LOC100802847, Glyoxylate/succinic semialdehyde reductase 1, Glycine max

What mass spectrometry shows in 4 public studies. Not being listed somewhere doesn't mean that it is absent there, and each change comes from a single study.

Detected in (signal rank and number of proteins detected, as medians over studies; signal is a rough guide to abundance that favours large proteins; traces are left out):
* leaf | #1100 of 4500 (2 studies, 900 to 1200)
* root | #1700 of 5500 (1 study)

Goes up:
* leaves of soybean plants (Glycine max); Tetranychus urticae infestation (21 days) vs not infested: 2.3× (n=3)